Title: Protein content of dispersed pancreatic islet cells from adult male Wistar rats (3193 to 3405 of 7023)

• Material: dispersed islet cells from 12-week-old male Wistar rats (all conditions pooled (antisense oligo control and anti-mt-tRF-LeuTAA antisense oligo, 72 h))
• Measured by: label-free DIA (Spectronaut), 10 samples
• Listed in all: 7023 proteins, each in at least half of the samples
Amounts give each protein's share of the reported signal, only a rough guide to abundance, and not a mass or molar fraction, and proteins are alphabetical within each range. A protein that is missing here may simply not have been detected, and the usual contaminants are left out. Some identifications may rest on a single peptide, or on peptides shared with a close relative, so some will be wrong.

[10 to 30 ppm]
• A0A0G2JY70 40S ribosomal protein S20
• Abcb9 ABC-type oligopeptide transporter ABCB9
• Abhd15 Abhydrolase domain-containing 15
• Abhd17c Alpha/beta hydrolase domain-containing protein 17C
• Ablim1 Actin-binding LIM protein 1
• Acbd6 Acyl-CoA-binding domain-containing protein 6
• Acsl3 Fatty acid CoA ligase Acsl3
• Actl6b Actin-like protein 6B
• Adnp Activity-dependent neuroprotector homeobox protein
• Ago1 Argonaute RISC component 1
• Anapc1 Anaphase-promoting complex subunit 1
• Ankh Progressive ankylosis protein homolog
• Ankrd13a Ankyrin repeat domain 13a
• Ano10 Anoctamin
• Ap2s1 AP-2 complex subunit sigma
• Ap3m2 AP-3 complex subunit mu-2
• Arfip1 ADP-ribosylation factor interacting protein 1, isoform CRA_b
• Arnt Aryl hydrocarbon receptor nuclear translocator
• Arpin Arpin
• Asmtl Acetylserotonin O-methyltransferase-like
• Atg16l1 Autophagy-related 16-like 1
• Atpaf2 ATP synthase mitochondrial F1 complex assembly factor 2
• Atrx ATP-dependent helicase ATRX
• Basp1 Brain acid soluble protein 1
• Bcar1 Breast cancer anti-estrogen resistance protein 1
• Bco2 Bco2 protein
• Bet1l BET1-like protein
• Bles03 UPF0696 protein C11orf68 homolog
• Braf Non-specific serine/threonine protein kinase
• Cab39l Calcium-binding protein 39-like
• Camsap2 Calmodulin-regulated spectrin-associated protein 2
• Card6 Caspase recruitment domain family, member 6
• Ccnyl1 Cyclin Y-like 1
• Cd2bp2 CD2 antigen (Cytoplasmic tail) binding protein 2 (Predicted), isoform CRA_a
• Cd99 CD99 molecule (Xg blood group)
• Cdcp1 CUB domain containing protein 1 (Predicted)
• Cdh2 Cadherin-2
• Cdk4 Cyclin-dependent kinase 4
• Cdk9 Cyclin-dependent kinase 9
• Cdkn1b Cyclin-dependent kinase inhibitor 1B
• Celf3 CUGBP, Elav-like family member 3
• Cggbp1 CGG triplet repeat binding protein 1 (Predicted)
• Cnnm4 Metal transporter CNNM4
• Cnot7 CCR4-NOT transcription complex subunit 7
• Cntn1 Contactin-1
• Cog8 Conserved oligomeric Golgi complex subunit 8
• Cox17 Cytochrome C oxidase assembly protein COX17
• Cpsf3 Cleavage and polyadenylation specificity factor 3, isoform CRA_a
• Csnk1d Casein kinase I isoform delta
• Ctdp1 Protein-serine/threonine phosphatase
• Cxadr Coxsackievirus and adenovirus receptor homolog
• Dcp1a Decapping mRNA 1A
• Ddx3 RNA helicase
• Ddx50 RNA helicase
• Dhx36 ATP-dependent DNA/RNA helicase DHX36
• Dis3 DIS3 homolog, exosome endoribonuclease and 3'-5' exoribonuclease
• Dis3l DIS3-like exonuclease 1
• Disp2 Dispatched RND transporter family member 2
• Dnajc19 DnaJ heat shock protein family (Hsp40) member C19
• Duox1 Dual oxidase 1
• Ecsit Evolutionarily conserved signaling intermediate in Toll pathway, mitochondrial
• Eefsec Eefsec protein
• Elmo2 Engulfment and cell motility 2, ced-12 homolog (C. elegans), isoform CRA_b
• Eloa Elongin-A
• Emc3 ER membrane protein complex subunit 3
• Endod1 Endonuclease domain containing 1
• Ern1 Endoribonuclease
• Fam111a Family with sequence similarity 111, member A
• Farp2 FERM, ARH/RhoGEF and pleckstrin domain protein 2
• Frg1 FSHD region gene 1
• Fxyd6 FXYD domain-containing ion transport regulator 6
• Fyttd1 UAP56-interacting factor
• Gab1 GRB2-associated-binding protein 1
• Galnt1 Polypeptide N-acetylgalactosaminyltransferase 1
• Ganc Glucosidase, alpha
• Gdpd1 Lysophospholipase D GDPD1
• Ggact Gamma-glutamylaminecyclotransferase
• Ghitm Growth hormone-inducible transmembrane protein
• Glyr1 Cytokine-like nuclear factor N-PAC
• Golt1b Golgi transport 1B
• Gorab RAB6-interacting golgin
• Gpc1 Glypican-1
• Gramd2b GRAM domain-containing protein 2B
• Gstt1 Glutathione S-transferase theta-1
• Gtf3c1 General transcription factor 3C polypeptide 1
• Hmbs Porphobilinogen deaminase
• Ikbkg NF-kappa-B essential modulator
• Inpp5k Inositol polyphosphate-5-phosphatase K
• Isy1 Pre-mRNA-splicing factor ISY1 homolog
• Kcnj11 ATP-sensitive inward rectifier potassium channel 11
• Khdrbs3 KH domain-containing, RNA-binding, signal transduction-associated protein 3
• Las1l LAS1-like, ribosome biogenesis factor
• Lbr Delta(14)-sterol reductase LBR
• Lemd3 LEM domain-containing 3
• Lgals2 Galectin-2
• Lims1 LIM and senescent cell antigen-like-containing domain protein
• Lmf2 Lipase maturation factor 2
• Lmtk2 Lemur tyrosine kinase 2
• Loxl2 Lysyl oxidase homolog 2
• Lpl Lipoprotein lipase
• Lrrc58 Leucine-rich repeat-containing 58
• Lyn Tyrosine-protein kinase Lyn
• Maco1 Macoilin
• Map3k2 Mitogen-activated protein kinase kinase kinase 2
• Mapk9 Mitogen-activated protein kinase 9
• Mcee Methylmalonyl CoA epimerase
• Mettl3 Methyltransferase-like 3
• Micu1 Calcium uptake protein 1, mitochondrial
• Mipep Mitochondrial intermediate peptidase
• Mrpl40 Large ribosomal subunit protein mL40
• Mrpl41 Large ribosomal subunit protein mL41
• Mrpl43 Mitochondrial ribosomal protein L43
• Mrps16 Mitochondrial ribosomal protein S16
• Mrps31 Small ribosomal subunit protein mS31
• Mrps5 Mitochondrial ribosomal protein S5
• Msrb2 Methionine-R-sulfoxide reductase B2, mitochondrial
• Mta3 Metastasis-associated 1 family, member 3
• Mthfr Methylenetetrahydrofolate reductase
• Nat2 Arylamine N-acetyltransferase 2
• Ncdn Neurochondrin
• Ndufa6 NADH dehydrogenase [ubiquinone] 1 alpha subcomplex subunit 6
• Ndufb3 Complex I-B12
• Nemf NFACT-R_1 domain-containing protein
• Nherf1 Na(+)/H(+) exchange regulatory cofactor NHE-RF1
• Nif3l1 NIF3-like protein 1
• Nmt2 Glycylpeptide N-tetradecanoyltransferase
• Nup43 LOC683983 protein
• Optn Optineurin
• Pam16 Presequence translocase-associated motor 16
• Pcdh1 Protocadherin 1
• Pcnp PEST proteolytic signal-containing nuclear protein
• Pdpk1 3-phosphoinositide-dependent protein kinase 1
• Pex6 Peroxisomal ATPase PEX6
• Pgghg Protein-glucosylgalactosylhydroxylysine glucosidase
• Pigk GPI-anchor transamidase
• Pigx GPI alpha-1,4-mannosyltransferase I, stabilizing subunit
• Pip4p1 Type 1 phosphatidylinositol 4,5-bisphosphate 4-phosphatase
• Pnkp Polynucleotide kinase 3'-phosphatase
• Ppie Peptidyl-prolyl cis-trans isomerase E
• Ppih Peptidyl-prolyl cis-trans isomerase
• Ppp1r14b Protein phosphatase 1 regulatory subunit 14B
• Praf2 PRA1 family protein
• Prkab1 5'-AMP-activated protein kinase subunit beta-1
• Prpf31 Pre-mRNA-processing factor 31
• Prune1 Exopolyphosphatase PRUNE1
• Ptpmt1 Phosphatidylglycerophosphatase and protein-tyrosine phosphatase 1
• Pts 6-pyruvoyl tetrahydrobiopterin synthase
• Pxylp1 2-phosphoxylose phosphatase 1
• Pycr1 Pyrroline-5-carboxylate reductase
• Q5RJT0 Ashwin
• Rab3ip Rab-3A-interacting protein
• Ralgapa1 Ral GTPase-activating protein subunit alpha-1
• Rapgef2 Rap guanine nucleotide exchange factor 2
• Rbfox2 RNA binding protein fox-1 homolog 2
• Rbm5 RNA-binding protein 5
• rCG_52671 UBX domain-containing protein 7
• Rcn3 Reticulocalbin-3
• RGD1561662 Similar to AI661453 protein
• Rmdn1 Regulator of microtubule dynamics protein 1
• Rmdn2 Regulator of microtubule dynamics protein 2
• Rmdn3 Regulator of microtubule dynamics protein 3
• Rnf114 E3 ubiquitin-protein ligase RNF114
• Rnf40 E3 ubiquitin-protein ligase BRE1B
• Rptor Regulatory-associated protein of MTOR, complex 1
• Sbf1 SET-binding factor 1
• Selenom Selenoprotein M
• Serpini1 Neuroserpin
• Sf3b6 Splicing factor 3B, subunit 6
• Sgsm2 Small G protein-signaling modulator 2
• Sh3bp1 SH3 domain-binding protein 1
• Slc25a25 Mitochondrial adenyl nucleotide antiporter SLC25A25
• Slc44a1 Choline transporter-like protein 1
• Snrpb2 RCG27500, isoform CRA_c
• Sowahc
• Spart Spartin
• Srp9 Signal recognition particle 9 kDa protein
• Srr Serine racemase
• Stat6 Signal transducer and activator of transcription
• Stx4 Syntaxin-4
• Sumf2 Sulfatase-modifying factor 2
• Tab1 TGF-beta activated kinase 1/MAP3K7 binding protein 1
• Taco1 Translational activator of cytochrome c oxidase 1
• Taok1 Serine/threonine-protein kinase TAO1
• Thoc3 THO complex 3
• Tjp3 Tight junction protein 3
• Tmed3 Transmembrane emp24 domain-containing protein 3
• Tmed8 Transmembrane p24-trafficking protein family member 8
• Tmem11 Transmembrane protein 11, mitochondrial
• Tmsb10 Thymosin beta-10
• Trafd1 TRAF-type zinc finger domain-containing protein 1
• Trappc12 Trafficking protein particle complex 12
• Trmt112 Multifunctional methyltransferase subunit TRM112-like protein
• Tsc2 Tuberin
• Tspan13 Tetraspanin-13
• Txn2 Thioredoxin, mitochondrial
• Uap1 UDP-N-acetylglucosamine pyrophosphorylase 1
• Ube2h Ubiquitin-conjugating enzyme E2H
• Ubp1 Upstream-binding protein 1
• Ubr2 E3 ubiquitin-protein ligase
• Usp19 RCG25629, isoform CRA_a
• Vps39 VPS39 subunit of HOPS complex
• Wdr48 USP1-associated factor 1
• Wdr5 WD repeat-containing protein 5
• Wdr91 WD repeat-containing protein 91
• Wipf2 WAS/WASL-interacting protein family, member 2
• Xrcc4 X-ray repair complementing defective repair in Chinese hamster cells 4
• Yipf2 Protein YIPF2
• Yipf6 Protein YIPF6
• Zbtb7a Zinc finger and BTB domain-containing protein 7A
• Zc3h7b Zinc finger CCCH-type-containing 7B
• Zcchc8 TRAMP-like complex RNA-binding factor ZCCHC8
• Zdbf2 Zinc finger, DBF-type-containing 2
• Zwint Outer kinetochore KNL1 complex subunit ZWINT